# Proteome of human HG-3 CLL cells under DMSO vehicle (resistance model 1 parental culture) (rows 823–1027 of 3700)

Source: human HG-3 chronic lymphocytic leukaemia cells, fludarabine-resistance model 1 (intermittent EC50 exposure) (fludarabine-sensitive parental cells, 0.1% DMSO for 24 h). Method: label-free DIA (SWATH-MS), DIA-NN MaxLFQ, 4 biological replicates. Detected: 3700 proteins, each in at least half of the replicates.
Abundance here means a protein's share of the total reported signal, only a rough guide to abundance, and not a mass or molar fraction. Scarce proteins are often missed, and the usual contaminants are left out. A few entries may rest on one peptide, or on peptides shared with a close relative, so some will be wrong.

| rank | symbol | accession | protein | amount (%) | found in |
| --- | --- | --- | --- | --- | --- |
| 823 | ETF1 | P62495 | Eukaryotic peptide chain release factor subunit 1 | 0.028 | 4/4 |
| 824 | PGM2 | Q96G03 | Phosphopentomutase | 0.028 | 4/4 |
| 825 | OXSR1 | O95747 | Serine/threonine-protein kinase OSR1 | 0.028 | 4/4 |
| 826 | NLN | Q9BYT8 | Neurolysin, mitochondrial | 0.028 | 4/4 |
| 827 | HUWE1 | Q7Z6Z7 | E3 ubiquitin-protein ligase HUWE1 | 0.028 | 4/4 |
| 828 | NUP93 | Q8N1F7 | Nuclear pore complex protein Nup93 | 0.028 | 4/4 |
| 829 | CTSC | P53634 | Dipeptidyl peptidase 1 | 0.028 | 4/4 |
| 830 | SART3 | Q15020 | Spliceosome associated factor 3, U4/U6 recycling protein | 0.028 | 4/4 |
| 831 | AP1B1 | Q10567 | AP-1 complex subunit beta-1 | 0.028 | 4/4 |
| 832 | PLPBP | O94903 | Pyridoxal phosphate homeostasis protein | 0.028 | 4/4 |
| 833 | TWF2 | Q6IBS0 | Twinfilin-2 | 0.028 | 4/4 |
| 834 | CCAR1 | Q8IX12 | Cell division cycle and apoptosis regulator protein 1 | 0.028 | 4/4 |
| 835 | NAT10 | Q9H0A0 | RNA cytidine acetyltransferase | 0.028 | 4/4 |
| 836 | LSM2 | Q9Y333 | U6 snRNA-associated Sm-like protein LSm2 | 0.028 | 4/4 |
| 837 | C1QBP | Q07021 | Complement component 1 Q subcomponent-binding protein, mitochondrial | 0.028 | 4/4 |
| 838 | HDGF | P51858 | Hepatoma-derived growth factor | 0.027 | 4/4 |
| 839 | DCTN3 | O75935 | Dynactin subunit 3 | 0.027 | 4/4 |
| 840 | DNAJA3 | Q96EY1 | DnaJ homolog subfamily A member 3, mitochondrial | 0.027 | 4/4 |
| 841 | DPP3 | Q9NY33 | Dipeptidyl peptidase 3 | 0.027 | 4/4 |
| 842 | UGDH | O60701 | UDP-glucose 6-dehydrogenase | 0.027 | 4/4 |
| 843 | DNAJB11 | Q9UBS4 | DnaJ homolog subfamily B member 11 | 0.027 | 4/4 |
| 844 | ARL8B | Q9NVJ2 | ADP-ribosylation factor-like protein 8B | 0.027 | 4/4 |
| 845 | CHD4 | Q14839 | Chromodomain-helicase-DNA-binding protein 4 | 0.027 | 4/4 |
| 846 | DRG2 | P55039 | Developmentally-regulated GTP-binding protein 2 | 0.027 | 4/4 |
| 847 | EIF2S2 | P20042 | Eukaryotic translation initiation factor 2 subunit 2 | 0.027 | 4/4 |
| 848 | DDX47 | Q9H0S4 | Probable ATP-dependent RNA helicase DDX47 | 0.027 | 4/4 |
| 849 | IPO4 | Q8TEX9 | Importin-4 | 0.027 | 4/4 |
| 850 | RTN4 | Q9NQC3 | Reticulon-4 | 0.027 | 4/4 |
| 851 | CPNE3 | O75131 | Copine-3 | 0.027 | 4/4 |
| 852 | CHERP | Q8IWX8 | Calcium homeostasis endoplasmic reticulum protein | 0.027 | 4/4 |
| 853 | COX6B1 | P14854 | Cytochrome c oxidase subunit 6B1 | 0.027 | 4/4 |
| 854 | DDX27 | Q96GQ7 | Probable ATP-dependent RNA helicase DDX27 | 0.027 | 4/4 |
| 855 | SMC1A | Q14683 | Structural maintenance of chromosomes protein 1A | 0.027 | 4/4 |
| 856 | RFC5 | P40937 | Replication factor C subunit 5 | 0.027 | 4/4 |
| 857 | UCHL5 | Q9Y5K5 | Ubiquitin carboxyl-terminal hydrolase isozyme L5 | 0.027 | 4/4 |
| 858 | CLUH | O75153 | Clustered mitochondria protein homolog | 0.027 | 4/4 |
| 859 | GTF2I | P78347 | General transcription factor II-I | 0.027 | 4/4 |
| 860 | POLD1 | P28340 | DNA polymerase delta catalytic subunit | 0.027 | 4/4 |
| 861 | CD70 | P32970 | CD70 antigen | 0.027 | 4/4 |
| 862 | MRPL39 | Q9NYK5 | Large ribosomal subunit protein mL39 | 0.027 | 4/4 |
| 863 | ALOX5AP | P20292 | Arachidonate 5-lipoxygenase-activating protein | 0.027 | 4/4 |
| 864 | USP10 | Q14694 | Ubiquitin carboxyl-terminal hydrolase 10 | 0.027 | 4/4 |
| 865 | MARCKS | P29966 | Myristoylated alanine-rich C-kinase substrate | 0.027 | 4/4 |
| 866 | CHCHD3 | Q9NX63 | MICOS complex subunit MIC19 | 0.027 | 4/4 |
| 867 | PSMA7 | O14818 | Proteasome subunit alpha type-7 | 0.027 | 4/4 |
| 868 | RASAL3 | Q86YV0 | RAS protein activator like-3 | 0.027 | 4/4 |
| 869 | TPP2 | P29144 | Tripeptidyl-peptidase 2 | 0.027 | 4/4 |
| 870 | AGPAT5 | Q9NUQ2 | 1-acyl-sn-glycerol-3-phosphate acyltransferase epsilon | 0.027 | 4/4 |
| 871 | UFD1 | Q92890 | Ubiquitin recognition factor in ER-associated degradation protein 1 | 0.027 | 4/4 |
| 872 | LETM1 | O95202 | Mitochondrial proton/calcium exchanger protein | 0.027 | 4/4 |
| 873 | COTL1 | Q14019 | Coactosin-like protein | 0.026 | 4/4 |
| 874 | HTATSF1 | O43719 | 17S U2 SnRNP complex component HTATSF1 | 0.026 | 4/4 |
| 875 | ACTR2 | P61160 | Actin-related protein 2 | 0.026 | 4/4 |
| 876 | KCNAB2 | Q13303 | Voltage-gated potassium channel subunit beta-2 | 0.026 | 4/4 |
| 877 | PACSIN2 | Q9UNF0 | Protein kinase C and casein kinase substrate in neurons protein 2 | 0.026 | 4/4 |
| 878 | MYG1 | Q9HB07 | MYG1 exonuclease | 0.026 | 4/4 |
| 879 | RPA3 | P35244 | Replication protein A 14 kDa subunit | 0.026 | 4/4 |
| 880 | POLR2L | P62875 | DNA-directed RNA polymerases I, II, and III subunit RPABC5 | 0.026 | 3/4 |
| 881 | RRP12 | Q5JTH9 | RRP12-like protein | 0.026 | 4/4 |
| 882 | MSH6 | P52701 | DNA mismatch repair protein Msh6 | 0.026 | 4/4 |
| 883 | OTUB1 | Q96FW1 | Ubiquitin thioesterase OTUB1 | 0.026 | 4/4 |
| 884 | PRPSAP2 | O60256 | Phosphoribosyl pyrophosphate synthase-associated protein 2 | 0.026 | 4/4 |
| 885 | G3BP2 | Q9UN86 | Ras GTPase-activating protein-binding protein 2 | 0.026 | 4/4 |
| 886 | GATM | P50440 | Glycine amidinotransferase, mitochondrial | 0.026 | 4/4 |
| 887 | EIF3D | O15371 | Eukaryotic translation initiation factor 3 subunit D | 0.026 | 4/4 |
| 888 | NECAP2 | Q9NVZ3 | Adaptin ear-binding coat-associated protein 2 | 0.026 | 4/4 |
| 889 | TPD52 | P55327 | Tumor protein D52 | 0.026 | 4/4 |
| 890 | LMAN2 | Q12907 | Vesicular integral-membrane protein VIP36 | 0.026 | 4/4 |
| 891 | PTBP3 | O95758 | Polypyrimidine tract-binding protein 3 | 0.026 | 4/4 |
| 892 | GLRX5 | Q86SX6 | Glutaredoxin-related protein 5, mitochondrial | 0.026 | 4/4 |
| 893 | DAD1 | P61803 | Dolichyl-diphosphooligosaccharide--protein glycosyltransferase subunit DAD1 | 0.026 | 4/4 |
| 894 | SEC23B | Q15437 | Protein transport protein Sec23B | 0.026 | 4/4 |
| 895 | SEPTIN2 | Q15019 | Septin-2 | 0.026 | 4/4 |
| 896 | EIF5 | P55010 | Eukaryotic translation initiation factor 5 | 0.026 | 4/4 |
| 897 | AP2M1 | Q96CW1 | AP-2 complex subunit mu | 0.026 | 4/4 |
| 898 | AAMP | Q13685 | Angio-associated migratory cell protein | 0.026 | 4/4 |
| 899 | CDV3 | Q9UKY7 | Protein CDV3 homolog | 0.026 | 4/4 |
| 900 | PPP1CC | P36873 | Serine/threonine-protein phosphatase PP1-gamma catalytic subunit | 0.026 | 4/4 |
| 901 | TIPRL | O75663 | TIP41-like protein | 0.026 | 4/4 |
| 902 | NUP214 | P35658 | Nuclear pore complex protein Nup214 | 0.026 | 4/4 |
| 903 | HMGN5 | P82970 | High mobility group nucleosome-binding domain-containing protein 5 | 0.026 | 4/4 |
| 904 | DTYMK | P23919 | Thymidylate kinase | 0.026 | 4/4 |
| 905 | LARP1 | Q6PKG0 | La-related protein 1 | 0.026 | 4/4 |
| 906 | RAB1A | P62820 | Ras-related protein Rab-1A | 0.026 | 4/4 |
| 907 | SMU1 | Q2TAY7 | WD40 repeat-containing protein SMU1 | 0.026 | 4/4 |
| 908 | CAT | P04040 | Catalase | 0.025 | 4/4 |
| 909 | EIF2A | Q9BY44 | Eukaryotic translation initiation factor 2A | 0.025 | 4/4 |
| 910 | SORD | Q00796 | Sorbitol dehydrogenase | 0.025 | 4/4 |
| 911 | TIMM13 | Q9Y5L4 | Mitochondrial import inner membrane translocase subunit Tim13 | 0.025 | 4/4 |
| 912 | RCN1 | Q15293 | Reticulocalbin-1 | 0.025 | 4/4 |
| 913 | LAMP1 | P11279 | Lysosome-associated membrane glycoprotein 1 | 0.025 | 4/4 |
| 914 | GRB7 | Q14451 | Growth factor receptor-bound protein 7 | 0.025 | 3/4 |
| 915 | PPM1G | O15355 | Protein phosphatase 1G | 0.025 | 4/4 |
| 916 | NAPRT | Q6XQN6 | Nicotinate phosphoribosyltransferase | 0.025 | 4/4 |
| 917 | UBR5 | O95071 | E3 ubiquitin-protein ligase UBR5 | 0.025 | 4/4 |
| 918 | PSMB8 | P28062 | Proteasome subunit beta type-8 | 0.025 | 4/4 |
| 919 | TOP2B | Q02880 | DNA topoisomerase 2-beta | 0.025 | 4/4 |
| 920 | RAB21 | Q9UL25 | Ras-related protein Rab-21 | 0.025 | 4/4 |
| 921 | BOP1 | Q14137 | Ribosome biogenesis protein BOP1 | 0.025 | 4/4 |
| 922 | EIF4G2 | P78344 | Eukaryotic translation initiation factor 4 gamma 2 | 0.025 | 4/4 |
| 923 | BACC1 | Q8IXM2 | BPTF-associated chromatin complex component 1 | 0.025 | 4/4 |
| 924 | ITPR1 | Q14643 | Inositol 1,4,5-trisphosphate-gated calcium channel ITPR1 | 0.025 | 4/4 |
| 925 | FLOT1 | O75955 | Flotillin-1 | 0.025 | 4/4 |
| 926 | ECHS1 | P30084 | Enoyl-CoA hydratase, mitochondrial | 0.025 | 4/4 |
| 927 | TARDBP | Q13148 | TAR DNA-binding protein 43 | 0.025 | 4/4 |
| 928 | UBXN1 | Q04323 | UBX domain-containing protein 1 | 0.025 | 4/4 |
| 929 | XPO1 | O14980 | Exportin-1 | 0.025 | 4/4 |
| 930 | ELAC2 | Q9BQ52 | Zinc phosphodiesterase ELAC protein 2 | 0.025 | 4/4 |
| 931 | UGP2 | Q16851 | UTP--glucose-1-phosphate uridylyltransferase | 0.025 | 4/4 |
| 932 | RPL32 | P62910 | Large ribosomal subunit protein eL32 | 0.025 | 4/4 |
| 933 | CD58 | P19256 | Lymphocyte function-associated antigen 3 | 0.025 | 4/4 |
| 934 | TYMP | P19971 | Thymidine phosphorylase | 0.025 | 4/4 |
| 935 | SH3GL1 | Q99961 | Endophilin-A2 | 0.025 | 4/4 |
| 936 | HLA-A | P04439 | HLA class I histocompatibility antigen, A alpha chain | 0.025 | 4/4 |
| 937 | CSRP1 | P21291 | Cysteine and glycine-rich protein 1 | 0.025 | 4/4 |
| 938 | LRRC47 | Q8N1G4 | Leucine-rich repeat-containing protein 47 | 0.025 | 4/4 |
| 939 | MRTO4 | Q9UKD2 | mRNA turnover protein 4 homolog | 0.024 | 4/4 |
| 940 | DHCR7 | Q9UBM7 | 7-dehydrocholesterol reductase | 0.024 | 4/4 |
| 941 | ARL3 | P36405 | ADP-ribosylation factor-like protein 3 | 0.024 | 4/4 |
| 942 | PCNP | Q8WW12 | PEST proteolytic signal-containing nuclear protein | 0.024 | 4/4 |
| 943 | MTREX | P42285 | Exosome RNA helicase MTR4 | 0.024 | 4/4 |
| 944 | DIAPH1 | O60610 | Protein diaphanous homolog 1 | 0.024 | 4/4 |
| 945 | SLC25A13 | Q9UJS0 | Electrogenic aspartate/glutamate antiporter SLC25A13, mitochondrial | 0.024 | 4/4 |
| 946 | SUGT1 | Q9Y2Z0 | Protein SGT1 homolog | 0.024 | 4/4 |
| 947 | AGK | Q53H12 | Acylglycerol kinase, mitochondrial | 0.024 | 4/4 |
| 948 | AP1M1 | Q9BXS5 | AP-1 complex subunit mu-1 | 0.024 | 4/4 |
| 949 | SERBP1 | Q8NC51 | SERPINE1 mRNA-binding protein 1 | 0.024 | 4/4 |
| 950 | EIF4E | P06730 | Eukaryotic translation initiation factor 4E | 0.024 | 4/4 |
| 951 | HDLBP | Q00341 | Vigilin | 0.024 | 4/4 |
| 952 | CDC5L | Q99459 | Cell division cycle 5-like protein | 0.024 | 4/4 |
| 953 | MTAP | Q13126 | S-methyl-5'-thioadenosine phosphorylase | 0.024 | 4/4 |
| 954 | TOMM5 | Q8N4H5 | Mitochondrial import receptor subunit TOM5 homolog | 0.024 | 4/4 |
| 955 | PLCG2 | P16885 | 1-phosphatidylinositol 4,5-bisphosphate phosphodiesterase gamma-2 | 0.024 | 4/4 |
| 956 | SNX12 | Q9UMY4 | Sorting nexin-12 | 0.024 | 4/4 |
| 957 | ARF6 | P62330 | ADP-ribosylation factor 6 | 0.024 | 4/4 |
| 958 | AFG3L2 | Q9Y4W6 | Mitochondrial inner membrane m-AAA protease component AFG3L2 | 0.024 | 4/4 |
| 959 | PCK2 | Q16822 | Phosphoenolpyruvate carboxykinase [GTP], mitochondrial | 0.024 | 4/4 |
| 960 | FLOT2 | Q14254 | Flotillin-2 | 0.024 | 4/4 |
| 961 | SRSF5 | Q13243 | Serine/arginine-rich splicing factor 5 | 0.024 | 4/4 |
| 962 | RPA1 | P27694 | Replication protein A 70 kDa DNA-binding subunit | 0.024 | 4/4 |
| 963 | ARPP19 | P56211 | cAMP-regulated phosphoprotein 19 | 0.024 | 4/4 |
| 964 | NDUFA2 | O43678 | NADH dehydrogenase [ubiquinone] 1 alpha subcomplex subunit 2 | 0.024 | 4/4 |
| 965 | IGHD | P01880 | Immunoglobulin heavy constant delta | 0.024 | 4/4 |
| 966 | HSPBP1 | Q9NZL4 | Hsp70-binding protein 1 | 0.024 | 4/4 |
| 967 | CASP3 | P42574 | Caspase-3 | 0.024 | 4/4 |
| 968 | CTBP1 | Q13363 | C-terminal-binding protein 1 | 0.024 | 4/4 |
| 969 | PSMD1 | Q99460 | 26S proteasome non-ATPase regulatory subunit 1 | 0.024 | 4/4 |
| 970 | INPP5D | Q92835 | Phosphatidylinositol 3,4,5-trisphosphate 5-phosphatase 1 | 0.024 | 4/4 |
| 971 | PPP1CB | P62140 | Serine/threonine-protein phosphatase PP1-beta catalytic subunit | 0.024 | 4/4 |
| 972 | ASMTL | O95671 | Probable bifunctional dTTP/UTP pyrophosphatase/methyltransferase protein | 0.024 | 4/4 |
| 973 | WDR3 | Q9UNX4 | WD repeat-containing protein 3 | 0.024 | 4/4 |
| 974 | NDUFA5 | Q16718 | NADH dehydrogenase [ubiquinone] 1 alpha subcomplex subunit 5 | 0.024 | 4/4 |
| 975 | ANP32E | Q9BTT0 | Acidic leucine-rich nuclear phosphoprotein 32 family member E | 0.024 | 4/4 |
| 976 | SNAP23 | O00161 | Synaptosomal-associated protein 23 | 0.024 | 4/4 |
| 977 | MINPP1 | Q9UNW1 | Multiple inositol polyphosphate phosphatase 1 | 0.023 | 4/4 |
| 978 | HEATR1 | Q9H583 | HEAT repeat-containing protein 1 | 0.023 | 4/4 |
| 979 | FIP1L1 | Q6UN15 | Pre-mRNA 3'-end-processing factor FIP1 | 0.023 | 4/4 |
| 980 | MRPS23 | Q9Y3D9 | Small ribosomal subunit protein mS23 | 0.023 | 4/4 |
| 981 | SMARCA5 | O60264 | SWI/SNF-related matrix-associated actin-dependent regulator of chromatin subfamily A member 5 | 0.023 | 4/4 |
| 982 | BOLA2 | Q9H3K6 | BolA-like protein 2 | 0.023 | 4/4 |
| 983 | CPSF6 | Q16630 | Cleavage and polyadenylation specificity factor subunit 6 | 0.023 | 4/4 |
| 984 | MTA2 | O94776 | Metastasis-associated protein MTA2 | 0.023 | 4/4 |
| 985 | MAP2K1 | Q02750 | Dual specificity mitogen-activated protein kinase kinase 1 | 0.023 | 4/4 |
| 986 | NCBP2 | P52298 | Nuclear cap-binding protein subunit 2 | 0.023 | 4/4 |
| 987 | GNB2 | P62879 | Guanine nucleotide-binding protein G(I)/G(S)/G(T) subunit beta-2 | 0.023 | 4/4 |
| 988 | XRN1 | Q8IZH2 | 5'-3' exoribonuclease 1 | 0.023 | 4/4 |
| 989 | GSS | P48637 | Glutathione synthetase | 0.023 | 4/4 |
| 990 | ODF2 | Q5BJF6 | Outer dense fiber protein 2 | 0.023 | 4/4 |
| 991 | ENSA | O43768 | Alpha-endosulfine | 0.023 | 4/4 |
| 992 | RPS20 | P60866 | Small ribosomal subunit protein uS10 | 0.023 | 4/4 |
| 993 | UFL1 | O94874 | E3 UFM1-protein ligase 1 | 0.023 | 4/4 |
| 994 | RPIA | P49247 | Ribose-5-phosphate isomerase | 0.023 | 4/4 |
| 995 | DCXR | Q7Z4W1 | L-xylulose reductase | 0.023 | 4/4 |
| 996 | RFC4 | P35249 | Replication factor C subunit 4 | 0.023 | 4/4 |
| 997 | H1-5 | P16401 | Histone H1.5 | 0.023 | 4/4 |
| 998 | SRPRA | P08240 | Signal recognition particle receptor subunit alpha | 0.023 | 4/4 |
| 999 | SRP9 | P49458 | Signal recognition particle 9 kDa protein | 0.023 | 4/4 |
| 1000 | YBX3 | P16989 | Y-box-binding protein 3 | 0.023 | 4/4 |
| 1001 | PSMD4 | P55036 | 26S proteasome non-ATPase regulatory subunit 4 | 0.023 | 4/4 |
| 1002 | ATP6V1B2 | P21281 | V-type proton ATPase subunit B, brain isoform | 0.023 | 4/4 |
| 1003 | FAH | P16930 | Fumarylacetoacetase | 0.023 | 4/4 |
| 1004 | PRPF31 | Q8WWY3 | U4/U6 small nuclear ribonucleoprotein Prp31 | 0.023 | 4/4 |
| 1005 | SF3A2 | Q15428 | Splicing factor 3A subunit 2 | 0.023 | 4/4 |
| 1006 | UMPS | P11172 | Uridine 5'-monophosphate synthase | 0.023 | 4/4 |
| 1007 | SF3B4 | Q15427 | Splicing factor 3B subunit 4 | 0.023 | 4/4 |
| 1008 | SEC24C | P53992 | Protein transport protein Sec24C | 0.023 | 4/4 |
| 1009 | AGPS | O00116 | Alkyldihydroxyacetonephosphate synthase, peroxisomal | 0.023 | 4/4 |
| 1010 | UBE2L3 | P68036 | Ubiquitin-conjugating enzyme E2 L3 | 0.023 | 4/4 |
| 1011 | CISD2 | Q8N5K1 | CDGSH iron-sulfur domain-containing protein 2 | 0.023 | 4/4 |
| 1012 | ERO1A | Q96HE7 | ERO1-like protein alpha | 0.023 | 4/4 |
| 1013 | SACM1L | Q9NTJ5 | Phosphatidylinositol-3-phosphatase SAC1 | 0.023 | 4/4 |
| 1014 | SCP2 | P22307 | Sterol carrier protein 2 | 0.023 | 4/4 |
| 1015 | PNN | Q9H307 | Pinin | 0.023 | 4/4 |
| 1016 | RPA2 | P15927 | Replication protein A 32 kDa subunit | 0.022 | 4/4 |
| 1017 | EIF3G | O75821 | Eukaryotic translation initiation factor 3 subunit G | 0.022 | 4/4 |
| 1018 | SNX2 | O60749 | Sorting nexin-2 | 0.022 | 4/4 |
| 1019 | DOCK2 | Q92608 | Dedicator of cytokinesis protein 2 | 0.022 | 4/4 |
| 1020 | IPO7 | O95373 | Importin-7 | 0.022 | 4/4 |
| 1021 | NNT | Q13423 | NAD(P) transhydrogenase, mitochondrial | 0.022 | 4/4 |
| 1022 | HMGB2 | P26583 | High mobility group protein B2 | 0.022 | 4/4 |
| 1023 | EMD | P50402 | Emerin | 0.022 | 4/4 |
| 1024 | SMC4 | Q9NTJ3 | Structural maintenance of chromosomes protein 4 | 0.022 | 4/4 |
| 1025 | AKR1B1 | P15121 | Aldo-keto reductase family 1 member B1 | 0.022 | 4/4 |
| 1026 | NFKB1 | P19838 | Nuclear factor NF-kappa-B p105 subunit | 0.022 | 4/4 |
| 1027 | STRAP | Q9Y3F4 | Serine-threonine kinase receptor-associated protein | 0.022 | 4/4 |